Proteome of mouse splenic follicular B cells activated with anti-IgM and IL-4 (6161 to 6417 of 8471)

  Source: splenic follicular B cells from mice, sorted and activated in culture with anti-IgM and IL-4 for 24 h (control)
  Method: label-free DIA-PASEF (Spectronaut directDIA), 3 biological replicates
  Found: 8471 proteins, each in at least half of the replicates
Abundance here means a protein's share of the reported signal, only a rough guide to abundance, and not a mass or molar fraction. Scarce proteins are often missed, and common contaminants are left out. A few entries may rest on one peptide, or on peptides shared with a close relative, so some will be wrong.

rank	symbol	protein_name	abundance (ppm)	seen_in
6161	Usp33	Ubiquitin carboxyl-terminal hydrolase 33	5.9	3/3
6162	Q8BGC1	UPF0489 protein C5orf22 homolog	5.9	3/3
6163	Kif1c	Kinesin-like protein KIF1C	5.9	3/3
6164	Sirt5	NAD-dependent protein deacylase sirtuin-5, mitochondrial	5.9	3/3
6165	Gpt2	Alanine aminotransferase 2	5.8	3/3
6166	Pitpnc1	Cytoplasmic phosphatidylinositol transfer protein 1	5.8	3/3
6167	Zfand6	AN1-type zinc finger protein 6	5.8	3/3
6168	Q9CRW3	UPF0538 protein C2orf76 homolog	5.8	3/3
6169	Rpap2	Putative RNA polymerase II subunit B1 CTD phosphatase Rpap2	5.8	3/3
6170	Asf1b	Histone chaperone ASF1B	5.8	3/3
6171	S100a9	Protein S100-A9	5.8	3/3
6172	Znf652	Zinc finger protein 652	5.8	3/3
6173	Trim12a	Tripartite motif-containing protein 12A	5.8	3/3
6174	Polr2l	DNA-directed RNA polymerases I, II, and III subunit RPABC5	5.8	3/3
6175	Golga1	Golgin subfamily A member 1	5.8	3/3
6176	Zcchc7	Zinc finger CCHC domain-containing protein 7	5.8	3/3
6177	Zfyve19	Abscission/NoCut checkpoint regulator	5.8	3/3
6178	Elovl1	Very long chain fatty acid elongase 1	5.8	3/3
6179	Ubxn2a	UBX domain-containing protein 2A	5.8	3/3
6180	Yif1a	Protein YIF1A	5.8	3/3
6181	Knop1	Lysine-rich nucleolar protein 1	5.7	3/3
6182	Zmat1	Zinc finger matrin-type protein 1	5.7	3/3
6183	Mtnap1	Mitochondrial nucleoid-associated protein 1	5.7	3/3
6184	Slc23a2	Solute carrier family 23 member 2	5.7	3/3
6185	Ankrd40	Ankyrin repeat domain-containing protein 40	5.7	3/3
6186	Pyroxd1	Pyridine nucleotide-disulfide oxidoreductase domain-containing protein 1	5.7	3/3
6187	Ccser2	Serine-rich coiled-coil domain-containing protein 2	5.7	3/3
6188	Tyms	Thymidylate synthase	5.7	3/3
6189	Zrsr2	U2 small nuclear ribonucleoprotein auxiliary factor 35 kDa subunit-related protein 2	5.7	3/3
6190	Eapp	E2F-associated phosphoprotein	5.7	3/3
6191	Ube2g1	Ubiquitin-conjugating enzyme E2 G1	5.7	3/3
6192	Tmem243	A0A0G2Transmembrane protein 243, mitochondrial	5.7	3/3
6193	Neurl4	Neuralized-like protein 4	5.7	3/3
6194	Ten1	CST complex subunit TEN1	5.7	3/3
6195	Stk38l	Serine/threonine-protein kinase 38-like	5.7	3/3
6196	Klhl12	Kelch-like protein 12	5.7	3/3
6197	Yju2b	Probable splicing factor YJU2B	5.7	3/3
6198	Lsm10	U7 snRNA-associated Sm-like protein LSm10	5.7	3/3
6199	Mrps10	Small ribosomal subunit protein uS10m	5.7	3/3
6200	Rnf135	E3 ubiquitin-protein ligase RNF135	5.7	3/3
6201	Pomgnt1	Protein O-linked-mannose beta-1,2-N-acetylglucosaminyltransferase 1	5.7	3/3
6202	Calhm6	Calcium homeostasis modulator protein 6	5.7	3/3
6203	Bet1l	BET1-like protein	5.7	3/3
6204	Cdpf1	Cysteine-rich DPF motif domain-containing protein 1	5.7	3/3
6205	Q9D7E4	UPF0449 protein C19orf25 homolog	5.7	3/3
6206	Tom1l2	TOM1-like protein 2	5.7	3/3
6207	Mnt	Max-binding protein MNT	5.7	3/3
6208	Tmem258	Dolichyl-diphosphooligosaccharide--protein glycosyltransferase subunit TMEM258	5.7	3/3
6209	Ctdsp1	Carboxy-terminal domain RNA polymerase II polypeptide A small phosphatase 1	5.7	3/3
6210	Ciao2b	Cytosolic iron-sulfur assembly component 2B	5.7	3/3
6211	Tmem259	Membralin	5.6	3/3
6212	Gtdc1	tRNA-queuosine alpha-mannosyltransferase	5.6	3/3
6213	Clcn6	H(+)/Cl(-) exchange transporter 6	5.6	3/3
6214	Coa6	Cytochrome c oxidase assembly factor 6 homolog	5.6	3/3
6215	Pabir1	P2R1A-PPP2R2A-interacting phosphatase regulator 1	5.6	3/3
6216	Chd9	Chromodomain-helicase-DNA-binding protein 9	5.6	3/3
6217	Mtif3	Translation initiation factor IF-3, mitochondrial	5.6	3/3
6218	Med21	Mediator of RNA polymerase II transcription subunit 21	5.6	3/3
6219	Mief1	Mitochondrial dynamics protein MID51	5.6	3/3
6220	Cenpx	Centromere protein X	5.6	3/3
6221	Itpkc	Inositol-trisphosphate 3-kinase C	5.6	3/3
6222	Q9CRC3	UPF0235 protein C15orf40 homolog	5.6	3/3
6223	Jun	Transcription factor Jun	5.6	3/3
6224	Pex13	Peroxisomal membrane protein PEX13	5.6	3/3
6225	Gnptab	N-acetylglucosamine-1-phosphotransferase subunits alpha/beta	5.6	3/3
6226	Klhdc3	Kelch domain-containing protein 3	5.6	3/3
6227	Dlgap5	Disks large-associated protein 5	5.6	3/3
6228	Mrpl51	Large ribosomal subunit protein mL51	5.6	3/3
6229	Ndufv3	NADH dehydrogenase [ubiquinone] flavoprotein 3, mitochondrial	5.6	3/3
6230	Plscr1	Phospholipid scramblase 1	5.6	3/3
6231	Fn1	Fibronectin	5.6	3/3
6232	Mpeg1	Macrophage-expressed gene 1 protein	5.6	3/3
6233	Ldhb	L-lactate dehydrogenase B chain	5.6	3/3
6234	Gprasp1	G-protein coupled receptor-associated sorting protein 1	5.5	3/3
6235	Pex39	Peroxisomal biogenesis factor 39	5.5	3/3
6236	Antxr2	Anthrax toxin receptor 2	5.5	3/3
6237	Mrps11	Small ribosomal subunit protein uS11m	5.5	3/3
6238	Pop7	Ribonuclease P protein subunit p20	5.5	3/3
6239	Mbnl3	Muscleblind-like protein 3	5.5	3/3
6240	Cdk1	Cyclin-dependent kinase 1	5.5	3/3
6241	Zc3h10	Zinc finger CCCH domain-containing protein 10	5.5	3/3
6242	Itgb1bp1	Integrin beta-1-binding protein 1	5.5	3/3
6243	Shpk	Sedoheptulokinase	5.5	3/3
6244	Clcn4	H(+)/Cl(-) exchange transporter 4	5.5	3/3
6245	P01630	Ig kappa chain V-II region 7S34.1	5.5	3/3
6246	Foxj3	Forkhead box protein J3	5.5	3/3
6247	Med19	Mediator of RNA polymerase II transcription subunit 19	5.5	3/3
6248	Cecr2	Chromatin remodeling regulator CECR2	5.5	3/3
6249	Arl2bp	ADP-ribosylation factor-like protein 2-binding protein	5.5	3/3
6250	Slc25a35	Solute carrier family 25 member 35	5.5	3/3
6251	Cmc4	Cx9C motif-containing protein 4	5.5	3/3
6252	Usp45	Ubiquitin carboxyl-terminal hydrolase 45	5.5	3/3
6253	B3gnt5	Lactosylceramide 1,3-N-acetyl-beta-D-glucosaminyltransferase	5.5	3/3
6254	Uqcc2	Ubiquinol-cytochrome c reductase complex assembly factor 2	5.5	3/3
6255	Cir1	Corepressor interacting with RBPJ 1	5.5	3/3
6256	Sos2	Son of sevenless homolog 2	5.4	3/3
6257	Zfand2b	AN1-type zinc finger protein 2B	5.4	3/3
6258	Esrra	Steroid hormone receptor ERR1	5.4	3/3
6259	Cers4	Ceramide synthase 4	5.4	3/3
6260	Med29	Mediator of RNA polymerase II transcription subunit 29	5.4	3/3
6261	Aurkb	Aurora kinase B	5.4	3/3
6262	Usp12	Ubiquitin carboxyl-terminal hydrolase 12	5.4	3/3
6263	Wasl	Actin nucleation-promoting factor WASL	5.4	3/3
6264	Taf4b	Transcription initiation factor TFIID subunit 4B	5.4	3/3
6265	Mus81	Structure-specific endonuclease subunit MUS81	5.4	3/3
6266	Tmem120a	Transmembrane protein 120A	5.4	3/3
6267	Plod3	Multifunctional procollagen lysine hydroxylase and glycosyltransferase LH3	5.4	3/3
6268	Slc12a4	Solute carrier family 12 member 4	5.4	3/3
6269	Rpp25l	Ribonuclease P protein subunit p25-like protein	5.4	3/3
6270	Tjap1	Tight junction-associated protein 1	5.4	3/3
6271	Mcee	Methylmalonyl-CoA epimerase, mitochondrial	5.4	3/3
6272	Skint6	Selection and upkeep of intraepithelial T-cells protein 6	5.4	3/3
6273	Cenpi	Centromere protein I	5.4	3/3
6274	Ccdc12	Coiled-coil domain-containing protein 12	5.4	3/3
6275	Det1	DET1 homolog	5.4	3/3
6276	Thbs4	Thrombospondin-4	5.4	3/3
6277	Ess2	Splicing factor ESS-2 homolog	5.4	3/3
6278	Ccdc71	Coiled-coil domain-containing protein 71	5.4	3/3
6279	Tmub1	Transmembrane and ubiquitin-like domain-containing protein 1	5.4	3/3
6280	Maco1	Macoilin	5.4	3/3
6281	D8Ertd738e	Leydig cell tumor 10 kDa protein homolog	5.4	3/3
6282	Ripor1	Rho family-interacting cell polarization regulator 1	5.3	3/3
6283	Vezt	Vezatin	5.3	3/3
6284	Gpr171	G-protein coupled receptor 171	5.3	3/3
6285	Alas1	5-aminolevulinate synthase, non-specific, mitochondrial	5.3	3/3
6286	Limk1	LIM domain kinase 1	5.3	3/3
6287	Churc1	Protein Churchill	5.3	3/3
6288	Jmy	Junction-mediating and -regulatory protein	5.3	3/3
6289	Ldlrap1	Low density lipoprotein receptor adapter protein 1	5.3	3/3
6290	Clcn5	H(+)/Cl(-) exchange transporter 5	5.3	3/3
6291	Usp1	Ubiquitin carboxyl-terminal hydrolase 1	5.3	3/3
6292	Pigg	D3Z3GPI ethanolamine phosphate transferase 2	5.3	3/3
6293	Cox19	Cytochrome c oxidase assembly protein COX19	5.3	3/3
6294	Aplf	Aprataxin and PNK-like factor	5.3	3/3
6295	Tor1aip2	Torsin-1A-interacting protein 2	5.3	3/3
6296	Slc12a7	Solute carrier family 12 member 7	5.3	3/3
6297	Cbx7	Chromobox protein homolog 7	5.3	3/3
6298	Lamc1	Laminin subunit gamma-1	5.3	3/3
6299	Dusp3	Dual specificity protein phosphatase 3	5.3	3/3
6300	Kics2	KICSTOR subunit 2	5.3	3/3
6301	P01662	Ig kappa chain V-III region ABPC 22/PC 9245	5.3	3/3
6302	Pdk2	[Pyruvate dehydrogenase (acetyl-transferring)] kinase isozyme 2, mitochondrial	5.3	3/3
6303	Rasa4	Ras GTPase-activating protein 4	5.3	3/3
6304	Spp2	Secreted phosphoprotein 24	5.3	3/3
6305	Zzz3	ZZ-type zinc finger-containing protein 3	5.3	3/3
6306	Ino80d	INO80 complex subunit D	5.2	3/3
6307	Homer1	Homer protein homolog 1	5.2	3/3
6308	Cfap418	Cilia- and flagella-associated protein 418	5.2	3/3
6309	Crebrf	CREB3 regulatory factor	5.2	3/3
6310	Mreg	Melanoregulin	5.2	3/3
6311	Tafazzin	Tafazzin	5.2	3/3
6312	Cbx8	Chromobox protein homolog 8	5.2	3/3
6313	Sigmar1	Sigma non-opioid intracellular receptor 1	5.2	3/3
6314	Chchd1	Small ribosomal subunit protein mS37	5.2	3/3
6315	Aff1	AF4/FMR2 family member 1	5.2	3/3
6316	Fbxw2	F-box/WD repeat-containing protein 2	5.2	3/3
6317	Ppm1k	Protein phosphatase Mn(2+)-dependent 1K	5.2	3/3
6318	Rnf168	E3 ubiquitin-protein ligase RNF168	5.2	3/3
6319	Zc3h8	Zinc finger CCCH domain-containing protein 8	5.2	3/3
6320	Ino80b	INO80 complex subunit B	5.2	3/3
6321	Rbm43	RNA-binding protein 43	5.2	3/3
6322	Mt-Cyb	Cytochrome b	5.2	2/3
6323	Map3k11	Mitogen-activated protein kinase kinase kinase 11	5.2	3/3
6324	Ccsap	Centriole, cilia and spindle-associated protein	5.2	3/3
6325	Fbxo45	F-box/SPRY domain-containing protein 1	5.2	3/3
6326	Lats2	Serine/threonine-protein kinase LATS2	5.2	3/3
6327	Krt19	Keratin, type I cytoskeletal 19	5.2	3/3
6328	Iglon5	IgLON family member 5	5.2	3/3
6329	Ifit2	Interferon-induced protein with tetratricopeptide repeats 2	5.2	3/3
6330	Endod1	Endonuclease domain-containing 1 protein	5.1	3/3
6331	Slc39a10	Zinc transporter ZIP10	5.1	3/3
6332	Dhrs13	Dehydrogenase/reductase SDR family member 13	5.1	3/3
6333	Scmh1	Polycomb protein SCMH1	5.1	3/3
6334	Ptpn4	Tyrosine-protein phosphatase non-receptor type 4	5.1	3/3
6335	Zmat2	Zinc finger matrin-type protein 2	5.1	3/3
6336	Wdr20	WD repeat-containing protein 20	5.1	3/3
6337	Q99KU6	Bombesin receptor-activated protein C6orf89 homolog	5.1	3/3
6338	Rcbtb2	RCC1 and BTB domain-containing protein 2	5.1	3/3
6339	Nudt15	Nucleotide triphosphate diphosphatase NUDT15	5.1	3/3
6340	Zkscan1	Zinc finger protein with KRAB and SCAN domains 1	5.1	3/3
6341	Spata6	Spermatogenesis-associated protein 6	5.1	3/3
6342	Scimp	SLP adapter and CSK-interacting membrane protein	5.1	3/3
6343	Zfyve27	Protrudin	5.1	3/3
6344	Gimap3	GTPase IMAP family member 3	5.1	3/3
6345	Cflar	CASP8 and FADD-like apoptosis regulator	5.1	3/3
6346	Ptgs1	Prostaglandin G/H synthase 1	5.1	3/3
6347	Mknk1	MAP kinase-interacting serine/threonine-protein kinase 1	5.1	3/3
6348	Znf276	Zinc finger protein 276	5.1	3/3
6349	Lum	Lumican	5.1	3/3
6350	Setd5	Histone-lysine N-methyltransferase SETD5	5.1	3/3
6351	Chek2	Serine/threonine-protein kinase Chk2	5.1	3/3
6352	Golm1	Golgi membrane protein 1	5.1	3/3
6353	Bub1b	Mitotic checkpoint serine/threonine-protein kinase BUB1 beta	5.1	3/3
6354	Prkra	Interferon-inducible double-stranded RNA-dependent protein kinase activator A	5.1	3/3
6355	Ngrn	Neugrin	5.1	3/3
6356	Sap30	Histone deacetylase complex subunit SAP30	5	3/3
6357	Dstyk	Dual serine/threonine and tyrosine protein kinase	5	3/3
6358	Tst	Thiosulfate sulfurtransferase	5	3/3
6359	Ssh3	Protein phosphatase Slingshot homolog 3	5	3/3
6360	Chfr	E3 ubiquitin-protein ligase CHFR	5	3/3
6361	Rassf1	Ras association domain-containing protein 1	5	3/3
6362	Fcrl5	Fc receptor-like protein 5	5	3/3
6363	Ubac1	Ubiquitin-associated domain-containing protein 1	5	3/3
6364	Mcm9	DNA helicase MCM9	5	3/3
6365	Sipa1l3	Signal-induced proliferation-associated 1-like protein 3	5	3/3
6366	Sirt4	NAD-dependent protein lipoamidase sirtuin-4, mitochondrial	5	3/3
6367	Phf21a	PHD finger protein 21A	5	3/3
6368	Gcsh	Glycine cleavage system H protein, mitochondrial	5	3/3
6369	Tonsl	Tonsoku-like protein	5	3/3
6370	Cep85	Centrosomal protein of 85 kDa	5	3/3
6371	Tgm2	Protein-glutamine gamma-glutamyltransferase 2	5	3/3
6372	Tlr1	Toll-like receptor 1	5	3/3
6373	Lat2	Linker for activation of T-cells family member 2	5	3/3
6374	Larp1b	F6U5La ribonucleoprotein 1B	4.9	3/3
6375	Tvp23b	Golgi apparatus membrane protein TVP23 homolog B	4.9	3/3
6376	Rflnb	Refilin-B	4.9	3/3
6377	Med18	Mediator of RNA polymerase II transcription subunit 18	4.9	3/3
6378	Gatc	Glutamyl-tRNA(Gln) amidotransferase subunit C, mitochondrial	4.9	3/3
6379	Sgpp1	Sphingosine-1-phosphate phosphatase 1	4.9	3/3
6380	Klf3	Krueppel-like factor 3	4.9	3/3
6381	Acbd5	Acyl-CoA-binding domain-containing protein 5	4.9	3/3
6382	Nbeal1	E9Neurobeachin like 1	4.9	3/3
6383	Zscan21	Zinc finger and SCAN domain-containing protein 21	4.9	3/3
6384	Znf277	Zinc finger protein 277	4.9	3/3
6385	Elac1	Zinc phosphodiesterase ELAC protein 1	4.9	3/3
6386	Chaf1a	Chromatin assembly factor 1 subunit A	4.9	3/3
6387	Sec24d	Q6Sec24 related gene family, member D (S. cerevisiae)	4.9	3/3
6388	Mast2	Microtubule-associated serine/threonine-protein kinase 2	4.9	3/3
6389	Ipp	Actin-binding protein IPP	4.9	3/3
6390	Unkl	Putative E3 ubiquitin-protein ligase UNKL	4.9	3/3
6391	Pttg1ip	Pituitary tumor-transforming gene 1 protein-interacting protein	4.9	3/3
6392	Cd5	T-cell surface glycoprotein CD5	4.9	3/3
6393	Pcgf1	Polycomb group RING finger protein 1	4.9	3/3
6394	Fbh1	F-box DNA helicase 1	4.9	3/3
6395	Crybg3	Beta/gamma crystallin domain-containing protein 3	4.9	3/3
6396	Znf629	Zinc finger protein 629	4.9	3/3
6397	Ccdc15	Coiled-coil domain-containing protein 15	4.9	3/3
6398	Tulp4	Tubby-related protein 4	4.9	3/3
6399	Smurf2	E3 ubiquitin-protein ligase SMURF2	4.9	3/3
6400	Casz1	Zinc finger protein castor homolog 1	4.8	3/3
6401	B3glct	Beta-1,3-glucosyltransferase	4.8	3/3
6402	Tubb3	Tubulin beta-3 chain	4.8	3/3
6403	Chchd7	Coiled-coil-helix-coiled-coil-helix domain-containing protein 7	4.8	3/3
6404	Dcaf15	DDB1- and CUL4-associated factor 15	4.8	3/3
6405	Tada3	Transcriptional adapter 3	4.8	3/3
6406	Llph	Protein LLP homolog	4.8	3/3
6407	Kcnab1	Voltage-gated potassium channel subunit beta-1	4.8	3/3
6408	Fam83g	Protein FAM83G	4.8	3/3
6409	Utp14b	U3 small nucleolar RNA-associated protein 14 homolog B	4.8	3/3
6410	Zbtb10	E9Q8Zinc finger and BTB domain containing 10	4.8	3/3
6411	Slc2a3	Solute carrier family 2, facilitated glucose transporter member 3	4.8	3/3
6412	Clasrp	CLK4-associating serine/arginine rich protein	4.8	3/3
6413	P01723	Ig lambda-1 chain V region	4.8	3/3
6414	Crip2	Cysteine-rich protein 2	4.8	3/3
6415	Tpmt	Thiopurine S-methyltransferase	4.8	3/3
6416	Stk16	Serine/threonine-protein kinase 16	4.8	3/3
6417	Psme3ip1	PSME3-interacting protein	4.8	3/3